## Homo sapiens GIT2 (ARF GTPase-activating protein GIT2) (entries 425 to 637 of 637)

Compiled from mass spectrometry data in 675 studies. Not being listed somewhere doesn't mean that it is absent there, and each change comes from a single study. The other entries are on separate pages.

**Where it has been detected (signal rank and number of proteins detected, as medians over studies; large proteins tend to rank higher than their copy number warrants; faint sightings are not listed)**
• induced hepatocytes — no. 3700 of 5900 (1 study)
• pancreatic neuroendocrine neoplasm — no. 4100 of 7000 (1 study)
• A549 cells (Homo sapiens with Influenza B virus) — no. 3600 of 5300 (1 study)
• differentiated neural progenitor cells — no. 3800 of 5900 (1 study)
• Panc 10.05 cells — no. 3600 of 5500 (1 study)
• NCI-H929 cells — no. 4500 of 8500 (1 study)
• HMC3 cells — no. 4400 of 8200 (1 study)
• DKFZ-BT40 cells — no. 3700 of 5600 (1 study)
• SK-MEL-2 cells — no. 4400 of 8000 (1 study)
• K562 cells — no. 4200 of 7300 (9 studies, middle half 3800 to 4500)
• HCT116 cells — no. 4300 of 7600 (10 studies, middle half 3800 to 4900)
• HaCaT cells — no. 4500 of 8400 (3 studies, 2800 to 5400)
• OPM-2 cells — no. 4500 of 8100 (1 study)
• choroid plexus organoids — no. 4000 of 6300 (1 study)
• HepG2 cells — no. 4400 of 7600 (10 studies, middle half 3900 to 5000)
• RCC4 cells — no. 4000 of 6300 (1 study)
• EA.hy926 cells — no. 4500 of 7900 (2 studies, 4200 to 4800)
• HEK293T cells — no. 4500 of 7700 (12 studies, middle half 4100 to 4900)
• NCI-H660 cells — no. 5000 of 9500 (1 study)
• LP-1 cells — no. 4600 of 8100 (1 study)
• LNCaP cells — no. 4800 of 8800 (1 study)
• SUM159PT cells — no. 4200 of 6800 (2 studies, 4200 to 4300)
• U251 cells — no. 4200 of 6600 (2 studies, 3600 to 4800)
• HAP1 cells — no. 4600 of 8100 (4 studies, 3500 to 6500)
• HT-1080 cells — no. 4800 of 8500 (2 studies, 4400 to 5100)
• A549 cells (Homo sapiens with Influenza A virus) — no. 4800 of 8800 (2 studies, 4000 to 5700)
• BT-20 cells — no. 4700 of 8100 (1 study)
• ovarian clear cell carcinoma cells — no. 4100 of 6100 (1 study)
• white matter — no. 4400 of 6900 (1 study)
• SW1463 cells — no. 5000 of 8600 (1 study)
• MIA PaCa-2 cells — no. 4600 of 7400 (2 studies, 3700 to 5500)
• intestinal organoid monolayers (Homo sapiens with microbial community) — no. 4300 of 6300 (1 study)
• SW480 cells — no. 4800 of 7900 (5 studies, 3100 to 6100)
• prostate cancer organoids — no. 4600 of 7100 (1 study)
• skin tumor — no. 4400 of 6500 (1 study)
• cerebral organoids — no. 4600 of 7200 (4 studies, 4200 to 4800)
• HEK293 Flp-In cells — no. 5100 of 8400 (1 study)
• gastric cancer cell lines — no. 4800 of 7500 (1 study)
• 293T cells (Homo sapiens with Severe acute respiratory syndrome coronavirus 2) — no. 4900 of 7600 (1 study)
• 293T cells — no. 4900 of 7600 (1 study)
• colon organoids — no. 4800 of 7500 (1 study)
• iPSC-derived dopaminergic neurons — no. 5300 of 8800 (1 study)
• HT-29 cells — no. 5200 of 8300 (4 studies, 3500 to 5500)
• T-REx-293 cells — no. 5400 of 8900 (1 study)
• MCF7 and T47D cells — no. 5000 of 7400 (1 study)
• skin organoid epidermis — no. 4900 of 7100 (1 study)
• LS180 cells — no. 6100 of 11000 (1 study)
• cultured cancer cells — no. 5400 of 8300 (1 study)
• IMR-90 cells — no. 5200 of 7500 (1 study)
• LS1034 cells — no. 5400 of 7900 (1 study)
• KYSE-270 cells — no. 5600 of 8300 (1 study)
• prostate cancer cells — no. 6100 of 9600 (1 study)
• TT cells — no. 5600 of 8100 (1 study)

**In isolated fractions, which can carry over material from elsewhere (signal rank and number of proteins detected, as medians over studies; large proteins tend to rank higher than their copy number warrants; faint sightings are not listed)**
• myoblasts, membranes — no. 880 of 3000 (1 study)
• fibroblasts, cytosol — no. 1400 of 6100 (1 study)
• engineered vascular tissue, ECM-enriched extract (guanidine) — no. 1700 of 7800 (1 study)
• fibroblasts, organelles (Homo sapiens with Murine respirovirus) — no. 1600 of 6700 (1 study)
• fibroblasts, cytosol (Homo sapiens with Murine respirovirus) — no. 1500 of 5900 (1 study)
• fibroblasts, organelles — no. 1600 of 6700 (1 study)
• cerebral cortex, microvessels — no. 1700 of 6100 (1 study)
• engineered vascular tissue, soluble extract — no. 2200 of 8100 (1 study)

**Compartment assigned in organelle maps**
• nucleus — U2OS cells, CFBE41o- cells

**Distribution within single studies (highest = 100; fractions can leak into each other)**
• haematopoietic and lymphoid cancer cell lines 100, kidney cancer cell lines 70, pleura cancer cell lines 61, urinary tract cancer cells 60, down to biliary tract cancer cell lines 30
• MDA-MB-157 cells 100, T47D cells 92, HCC1419 cells 82, HCC1143 cells 81, down to MCF7 cells 53
• Kupffer cells 100, hepatic stellate cells 66, liver sinusoidal endothelial cells 41, hepatocytes 15
• foreskin fibroblasts 100, embryoid bodies 28, induced pluripotent stem cells 27
• RKO cells 100, induced pluripotent stem cells 59, HT-29 cells 52
• foreskin fibroblasts 100, embryoid bodies 53, embryonic stem cells 48
• foreskin fibroblasts 100, embryoid bodies 59, embryonic stem cells 44
• ML-2 cells 100, MOLM-13 cells 90, ME-1 cells 90, NB4 cells 77, down to Mono-Mac-6 cells 37
• SK-MEL-3 cells 100, A375 cells 88, G-361 cells 57, RPMI-7951 cells 42, down to SK-MEL-1 cells 20
• iPSC-derived endothelial cells 100, HUVEC 89, induced pluripotent stem cells 25
• fractions of trophectoderm stem cells: extracellular vesicles 100, nanovesicles 54, whole 39
• Jurkat cells 100, SK-N-AS cells 59, HEK293T cells 36, CAL-33 cells 30
• stromal vascular fraction 100, white adipose tissue 54, adipocytes 37
• RPE1 cells 100, HEK293T cells 51, HCT116 cells 50, U2OS cells 49
• Jurkat cells 100, LPS141 cells 72, SK-MEL-147 cells 68, BLM cells 53, down to MCF7 cells 22
• AsPC-1 cells 100, PANC-1 cells 50, SW1990 cells 42, HPAC cells 30, down to MIA PaCa-2 cells 26
• fractions of neural stem cells: cytosol 100, whole 85, nucleus 43
• MOLM-16 cells 100, NOMO-1 cells 84, K562 cells 31

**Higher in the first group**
• cortical organoids (IDMA medium) vs undifferentiated iPSCs [10-week cortical organoids differentiated from human induced pluripotent stem cells vs human induced pluripotent stem cells (UCLiOO017-A-1 line)]: 1.9-fold (n=3)
• Plasmax vs DMEM culture medium [human CRL-1620 brain cancer cells]: quantified only in Plasmax (n=3)
• embryoid body differentiation vs undifferentiated stem cells [embryoid bodies differentiated from human HS980 embryonic stem cells vs human HS980 embryonic stem cells]: 1.3-fold (n=3)
• gefitinib-resistant HCC827/GR vs parental HCC827 [human HCC827 lung adenocarcinoma cells]: 1.8-fold (n=3)
• TGFB1 (10 ng/mL, 48 h) vs untreated [human HCCLM3 hepatocellular carcinoma cells]: 1.8-fold (n=3)
• PSTK knockout vs wild type [human HT-1080 cells]: 1.8-fold (n=5)
• Ngn2-induced neurons (18 days) vs hiPSCs [human hiPSC-derived Ngn2-induced neurons vs human hiPSCs]: 6.5-fold (n=2)
• day 2 vs day 0 of neuronal differentiation [H9 human embryonic stem cells differentiating into induced neurons by NGN2 induction]: 1.5-fold (n=2)
• day 4 vs day 0 of neuronal differentiation [H9 human embryonic stem cells differentiating into induced neurons by NGN2 induction]: 1.7-fold (n=2)
• day 6 vs day 0 of neuronal differentiation [H9 human embryonic stem cells differentiating into induced neurons by NGN2 induction]: 1.6-fold (n=2)
• day 8 vs day 0 of neuronal differentiation [H9 human embryonic stem cells differentiating into induced neurons by NGN2 induction]: 1.8-fold (n=2); this study has 2 more such comparisons
• day 7 of neuronal induction vs undifferentiated iPSCs [human iPSC-derived cells carrying doxycycline-inducible NGN2, cultured feeder-free]: 1.8-fold (n=3)
• iPSC-derived endothelial cells (day 21) vs undifferentiated iPSCs [human iPSC-derived endothelial cells vs human induced pluripotent stem cells]: 4-fold (n=3)
• day 17 of differentiation vs day 0 [human induced pluripotent stem cells differentiated into keratinocytes in culture]: 1.9-fold (n=5)
• day 3 of neuronal differentiation vs undifferentiated iPSCs [human KOLF2.1J iPSCs differentiated into neurons in culture]: 1.8-fold (n=5)
• day 7 of neuronal differentiation vs undifferentiated iPSCs [human KOLF2.1J iPSCs differentiated into neurons in culture]: 1.9-fold (n=5)
• day 10 of neuronal differentiation vs undifferentiated iPSCs [human KOLF2.1J iPSCs differentiated into neurons in culture]: 1.9-fold (n=5)
• day 14 of neuronal differentiation vs undifferentiated iPSCs [human KOLF2.1J iPSCs differentiated into neurons in culture]: 1.7-fold (n=5); this study has 2 more such comparisons
• day 3 vs day 0 of doxycycline-induced NGN3 differentiation [human NGN3-inducible iPSC-derived neurons (NGN3m line) differentiated in culture]: 1.8-fold (n=3)
• day 5 vs day 0 of doxycycline-induced NGN3 differentiation [human NGN3-inducible iPSC-derived neurons (NGN3m line) differentiated in culture]: 1.7-fold (n=3)
• day 21 of differentiation vs day 0 iPSCs [human Ff-I01 iPSCs differentiated into hepatocyte-like cells in 2D culture]: 1.7-fold (n=3)
• TGF-β1 (10 days) vs untreated [human MCF10A cells]: 1.4-fold (n=2)
• STARD7 shRNA knockdown vs control shRNA [human MCF7 breast cancer cells]: 1.8-fold (n=3)
• day 10 vs day 1 of differentiation, without IGF1 [primary human myotubes differentiated in culture from skeletal muscle myoblasts in serum-free medium]: 1.8-fold (n=4)
• day 10 vs day 1 of differentiation, with IGF1 [primary human myotubes differentiated in culture from skeletal muscle myoblasts in serum-free medium]: 1.6-fold (n=4)
• PC3 prostate cancer cells vs benign RWPE-1 cells, both in MEM [human PC3 prostate cancer cells vs human RWPE-1 benign prostate epithelial cells]: 2.2-fold (n=3)
• STAU1 knockdown vs control [human RD embryonal rhabdomyosarcoma cells]: 4.1-fold (n=3)
• day 8 vs day 0 of neuronal induction, 2D culture [human ReNcell neural stem cells differentiated into neurons]: 1.6-fold (n=2)
• day 18 vs day 0 of neuronal induction, 2D culture [human ReNcell neural stem cells differentiated into neurons]: 1.7-fold (n=2)
• differentiated vs undifferentiated, wild type [human SH-SY5Y neuroblastoma cells]: 1.6-fold (n=3)
• KSR1 knockout vs parental [human SK-MEL-239 BRAF V600E melanoma cells]: 2.1-fold (n=3)
• MZ1-resistant vs parental [human SUM159 breast cancer cells]: 2.2-fold (n=4)

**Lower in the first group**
• EBV infection (2 days) vs uninfected [primary B cells isolated from human peripheral blood and cultured]: 1.5-fold (n=3)
• EBV infection (4 days) vs uninfected [primary B cells isolated from human peripheral blood and cultured]: 1.9-fold (n=3)
• EBV infection (7 days) vs uninfected [primary B cells isolated from human peripheral blood and cultured]: 1.8-fold (n=3)
• EBV infection (14 days) vs uninfected [primary B cells isolated from human peripheral blood and cultured]: 1.7-fold (n=3)
• EBV infection (28 days) vs uninfected [primary B cells isolated from human peripheral blood and cultured]: 1.7-fold (n=3)
• neoplastic parenchyma vs histologically healthy acinar parenchyma [microdissected parenchymal regions of pancreas from pancreatic ductal adenocarcinoma patients]: 1.7-fold (n=9)
• E326K GCase overexpression vs empty vector [human Flp-In T-REx HEK293 cells inducibly expressing V5-FLAG-tagged GCase or empty vector]: 1.4-fold (n=2)
• L444P GCase overexpression vs empty vector [human Flp-In T-REx HEK293 cells inducibly expressing V5-FLAG-tagged GCase or empty vector]: 1.4-fold (n=2)
• hypoxia (1% O2, 1 week) vs normoxia (21% O2) [human HEK293 wild-type cells]: 1.5-fold (n=3)
• Torin2 (24 h) vs DMSO [human HMC3 microglial cells]: 1.6-fold (n=3)
• iPSC 201B7 vs parental dermal fibroblasts [human induced pluripotent stem cells 201B7 vs human dermal fibroblasts HDF1388 in culture]: 11-fold (n=3)
• imatinib-resistant ImR vs parental K562, both drug-free [human K562 chronic myeloid leukemia cells and their imatinib-resistant derivative ImR]: 1.3-fold (n=4)
• 20 nm ammonium gold nanoparticles (15 µg/mL, 24 h) vs untreated [undifferentiated human THP-1 monocytic cells]: 1.7-fold (n=3)

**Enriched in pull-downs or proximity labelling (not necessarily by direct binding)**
• anti-PP4C vs IgG, control shRNA [immunoprecipitates from human 59M ovarian cancer cells]: quantified only in ctrl PP4C IP (n=3)
• LNA phosphorothioate SSO pull-down vs beads alone [streptavidin bead pull-downs from lysates of differentiated human KM571 muscle cells]: quantified only in LNA SSO (n=3)
• tcDNA phosphorothioate SSO pull-down vs beads alone [streptavidin bead pull-downs from lysates of differentiated human KM571 muscle cells]: quantified only in tcDNA SSO (n=3)
• tcDNA TSB-C1 pull-down vs beads alone [streptavidin bead pull-downs from lysates of differentiated human KM571 muscle cells]: quantified only in tcDNA TSB-C1 (n=3)
• tcDNA TSB-T3 pull-down vs beads alone [streptavidin bead pull-downs from lysates of differentiated human KM571 muscle cells]: quantified only in tcDNA TSB-T3 (n=3)
• FLAG-NCK1 pull-down vs empty vector [anti-FLAG pull-downs from human HCT116 cells]: 19-fold (n=6)
• GFP-Scribble pull-down vs GFP alone [anti-GFP pull-downs from human HEK293 cells transfected with GFP or GFP-Scribble]: quantified only in GFP-Scribble (n=3)
• EGFP-MAST1 truncation mast27 pull-down vs EGFP alone [GFP-Trap pull-downs from human HEK293 cells overexpressing EGFP-tagged constructs]: 38-fold (n=3)
• EGFP-MAST1 truncation mast116 pull-down vs EGFP alone [GFP-Trap pull-downs from human HEK293 cells overexpressing EGFP-tagged constructs]: 26-fold (n=3)
• EGFP-MAST1 truncation mast168 pull-down vs EGFP alone [GFP-Trap pull-downs from human HEK293 cells overexpressing EGFP-tagged constructs]: 25-fold (n=3)
• BirA*-LSD1 pull-down vs BirA*-NLS [streptavidin pull-downs from human HEK293T cells transiently expressing BirA* fusion proteins]: quantified only in LSD1 bait (n=3)
• PXN N-terminal proteoform pull-down vs eDHFR control [Virotrap particle anti-FLAG pull-downs from human HEK293T cells]: quantified only in PXN proteoform (n=3)
• FLAG-NCK1 pull-down vs empty vector [anti-FLAG pull-downs from human HKE3 cells]: 5.5-fold (n=6)
• CDK5RAP2 pull-down vs no-antibody control, DMSO-treated [centrosome-bait immunoprecipitates from iPSC-derived human neural stem cells (day 15)]: quantified only in CDK5RAP2 DMSO (n=4)
• BirA-KINDLIN3 vs wild type, both with biotin [streptavidin pull-downs from human NB4 promyelocytic leukemia cells differentiated with ATRA for 7 days]: 6-fold (n=3)
• BirA-KINDLIN3 vs wild type, both without added biotin [streptavidin pull-downs from human NB4 promyelocytic leukemia cells differentiated with ATRA for 7 days]: 2-fold (n=3)
• TurboID-TRIM52 pull-down vs TurboID-EGFP pull-down, both with epoxomicin [streptavidin pull-downs of biotinylated proteins from human RKO cells expressing TurboID-TRIM52 vs streptavidin pull-downs of biotinylated proteins from human RKO cells expressing TurboID-EGFP]: 3.3-fold (n=3)

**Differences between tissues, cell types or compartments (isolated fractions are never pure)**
• primary adipocytes vs stromal vascular fraction [Homo sapiens]: 2.5-fold lower (n=7)
• immune-enriched vs tumor-enriched cellular neighborhood [archival FFPE triple-negative breast cancer tissue, laser-microdissected cellular neighborhoods]: 2.8-fold higher (n=4)
• cancer-associated fibroblasts vs cancer cell lines [Homo sapiens]: 2.8-fold higher (n=3)
• nucleus vs cytosol, resting cells [Homo sapiens CD4+ T cells]: 3.5-fold lower (n=3)
• membrane/organelle fraction vs cytosol, resting cells [Homo sapiens CD4+ T cells]: 2.2-fold lower (n=3)
• CD8+ T cells vs B cells [Homo sapiens]: 2.4-fold lower (n=4)
• isolated cerebral vessels vs bulk cortical tissue [cortical brain tissue of healthy adult humans]: 4.4-fold higher (n=4)
• fibroblasts vs iPSCs [Homo sapiens]: 3.7-fold higher (n=3)
• foreskin fibroblasts vs H9 embryonic stem cells [Homo sapiens]: 2.1-fold higher (n=3)
• foreskin fibroblasts vs HS980 embryonic stem cells [Homo sapiens]: 2.3-fold higher (n=3)
• hepatic stellate cells vs hepatocytes [Homo sapiens]: 3.7-fold higher (n=3)
• HUVECs vs iPSCs [Homo sapiens]: 2.8-fold higher (n=3)
• liver sinusoidal endothelial cells vs hepatocytes [Homo sapiens]: 2.8-fold higher (n=3)
• monocytes vs CD8+ T cells [Homo sapiens]: 3.4-fold higher (n=4)
• nucleus vs whole cell input [human neural stem cells]: 1.8-fold lower (n=4)
• nucleus vs cytosol [human neural stem cells]: 2.3-fold lower (n=4)
• ductal organoids vs exocrine tissue [Homo sapiens]: 3.5-fold lower (n=2)
• islets vs exocrine tissue, non-pregnant [Homo sapiens]: 2.1-fold lower (n=6)
• PC3 vs 22RV1 cells, both vehicle controls in full medium [Homo sapiens]: 2.2-fold higher (n=2)
• RKO cells vs iPSCs [Homo sapiens]: 1.7-fold higher (n=3)
• extracellular vesicles vs whole cell lysate [Homo sapiens trophectoderm stem cells]: 2.6-fold higher (n=6)
• whole adipose tissue vs stromal vascular fraction [Homo sapiens]: 1.8-fold lower (n=7)

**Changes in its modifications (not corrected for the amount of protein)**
• S15 phosphorylation (Q14161): 10% serum (10 min) vs untreated [human cardiac myocytes (HCM) in culture]: 9.9-fold higher (n=4)
• S361 phosphorylation (Q14161): 30 min anti-IgM stimulation vs unstimulated, both with DMSO solvent [human BL-2 Burkitt lymphoma cells]: 17-fold higher (n=2)
• S394 and/or S397 phosphorylation (Q14161): 30 min anti-IgM stimulation vs unstimulated, both with DMSO solvent [human BL-2 Burkitt lymphoma cells]: 1.6-fold lower (n=2)
• S415 phosphorylation (Q14161): CRP-XL (10 µg/ml, 5 min) vs resting [washed blood platelets from healthy adult volunteers]: 1.3-fold lower (n=5)
• S415 phosphorylation (Q14161): 10% serum (10 min) vs untreated [human BT-474 cells]: 2.3-fold lower (n=4)
• S415 phosphorylation (Q14161): 10% serum (10 min) vs untreated [human HaCaT cells]: 2.7-fold lower (n=4)
• S415 phosphorylation (Q14161): glucagon vs vehicle [human hepatocellular carcinoma cells, phosphopeptide-enriched]: 5.3-fold higher (n=4)
• S415 phosphorylation (Q14161): 10% serum (10 min) vs untreated [human ML-1 cells]: 9.2-fold lower (n=4)
• S415 phosphorylation (Q14161): cisplatin for 24 h vs untreated, V5 control cells [human OVCAR5 ovarian cancer cells]: 2.5-fold lower (n=4)
• S415 phosphorylation (Q14161): brigatinib (2.5 µM, 1 h) vs untreated [human OVCAR-8 ovarian cancer cells]: 2-fold lower (n=3)
• S415 phosphorylation (Q14161): brigatinib (2.5 µM, 24 h) vs untreated [human OVCAR-8 ovarian cancer cells]: 2-fold lower (n=3)
• S415 phosphorylation (Q14161): vvDD-IL2 vaccinia virus infection vs mock [human PANC-1 pancreatic carcinoma cells]: 1.4-fold lower (n=4)
• S415 phosphorylation (Q14161): 2 µM rosiglitazone vs solvent control [differentiated human SGBS adipocytes at day 12]: 2.5-fold lower (n=4)
• S415 phosphorylation (Q14161): 4 days vs 0 min of differentiation [human pluripotent stem cells differentiating into cerebral organoids]: 1.5-fold higher (n=4)
• S415 phosphorylation (Q14161): 8 days vs 0 min of differentiation [human pluripotent stem cells differentiating into cerebral organoids]: 1.5-fold higher (n=4)
• S415 phosphorylation (Q14161): MRTX1257 (72 h) vs DMSO [human SW837 colorectal cancer cells]: 1.9-fold lower (n=4)
• S418 and/or S421 phosphorylation (Q14161): CT45 siRNA vs control siRNA, carboplatin [human 59M ovarian cancer cells]: 1.8-fold lower (n=4)
• S421 phosphorylation (Q14161): brigatinib (2.5 µM, 1 h) vs untreated [human OVCAR-8 ovarian cancer cells]: 1.8-fold lower (n=3)
• S421 phosphorylation (Q14161): brigatinib (2.5 µM, 24 h) vs untreated [human OVCAR-8 ovarian cancer cells]: 1.9-fold lower (n=3)
• S500 phosphorylation (Q14161): 10% serum (10 min) vs untreated [human cardiac myocytes (HCM) in culture]: 1.6-fold lower (n=4)
• S500 phosphorylation (Q14161): 10% serum (10 min) vs untreated [human HaCaT cells]: 7.3-fold lower (n=4)
• S510 phosphorylation (Q14161): 10% serum (10 min) vs untreated [human cardiac myocytes (HCM) in culture]: 5.1-fold higher (n=4)
• S510 phosphorylation (Q14161): 10% serum (10 min) vs untreated [human HepG2 cells]: 3.1-fold higher (n=4)
• S510 phosphorylation (Q14161): monkeypox virus infection (12 h) vs mock [human foreskin fibroblast HFF-1 cells]: 2.1-fold lower (n=5)
• S510 phosphorylation (Q14161): monkeypox virus infection (24 h) vs mock [human foreskin fibroblast HFF-1 cells]: 3.7-fold lower (n=5)
• S510 and/or S514 phosphorylation (Q14161): 2 µM rosiglitazone vs solvent control [differentiated human SGBS adipocytes at day 12]: 1.7-fold lower (n=4)
• S510 and/or S514 phosphorylation (Q14161): differentiated adipocytes (solvent) vs preadipocytes [differentiated human SGBS adipocytes at day 12 vs human SGBS preadipocytes]: 2.1-fold higher (n=4)
• S514 phosphorylation (Q14161): Salmonella infection (30 min) vs uninfected [human HCT116 cells]: 2.8-fold higher (n=3)
• S514 phosphorylation (Q14161): Salmonella infection (2 h) vs uninfected [human HCT116 cells]: 2.1-fold higher (n=3)
• S514 phosphorylation (Q14161): monkeypox virus infection (12 h) vs mock [human foreskin fibroblast HFF-1 cells]: 2.3-fold lower (n=5)
• S514 phosphorylation (Q14161): monkeypox virus infection (24 h) vs mock [human foreskin fibroblast HFF-1 cells]: 3.7-fold lower (n=5)
• S514 phosphorylation (Q14161): vvDD-IL2 vaccinia virus infection vs mock [human PANC-1 pancreatic carcinoma cells]: 1.5-fold lower (n=4)
• S568 phosphorylation (Q14161): 10% serum (10 min) vs untreated [human cardiac myocytes (HCM) in culture]: 2.1-fold higher (n=4)
• S568 phosphorylation (Q14161): 10% serum (10 min) vs untreated [human ML-1 cells]: 1.7-fold higher (n=4)
• S590 phosphorylation (Q14161): 2 µM rosiglitazone vs solvent control [differentiated human SGBS adipocytes at day 12]: 1.6-fold higher (n=4)
• S614 phosphorylation (Q14161): 10% serum (10 min) vs untreated [human DLD-1 cells]: 1.8-fold higher (n=4)
• S614 phosphorylation (Q14161): 10% serum (10 min) vs untreated [human HepG2 cells]: 1.7-fold higher (n=4)
• S614 phosphorylation (Q14161): 10% serum (10 min) vs untreated [human ML-1 cells]: 1.6-fold higher (n=4)
• S614 phosphorylation (Q14161): SCF (8 min) vs untreated [human skin-derived mast cells cultured from skin]: 2.2-fold higher (n=3)
• S614 phosphorylation (Q14161): SCF (30 min) vs untreated [human skin-derived mast cells cultured from skin]: 2.5-fold higher (n=3)
• S614 phosphorylation (Q14161): SCF (8 min) vs untreated [human skin-derived mast cells cultured from foreskin tissue]: 2.2-fold higher (n=3)
• S614 phosphorylation (Q14161): SCF (30 min) vs untreated [human skin-derived mast cells cultured from foreskin tissue]: 2.5-fold higher (n=3)
• S668 phosphorylation (Q14161): 10% serum (10 min) vs untreated [human ML-1 cells]: 1.9-fold lower (n=4)
• S7 phosphorylation (Q14161): 10% serum (10 min) vs untreated [human cardiac myocytes (HCM) in culture]: 2.5-fold lower (n=4)
• S8 phosphorylation (Q14161): 2 µM rosiglitazone vs solvent control [differentiated human SGBS adipocytes at day 12]: 1.8-fold lower (n=4)
• T401 phosphorylation (Q14161): 30 min anti-IgM stimulation vs unstimulated, both with DMSO solvent [human BL-2 Burkitt lymphoma cells]: 1.6-fold lower (n=2)
• T587 phosphorylation (Q14161): DYRK1B-SFB overexpression (doxycycline, 36 h) vs DYRK1B control line [human RPE1 epithelial cells]: 1.6-fold higher (n=2)
• Y484 tyrosine phosphorylation (Q14161): 3-IB-PP1 (15 min) vs DMSO [human TMD8 B-cell lymphoma cells expressing analog-sensitive CSK-T266G]: 2.3-fold higher (n=2)
• Y516 phosphorylation (Q14161): 30 min anti-IgM stimulation vs unstimulated, both with DMSO solvent [human BL-2 Burkitt lymphoma cells]: 2.1-fold higher (n=2)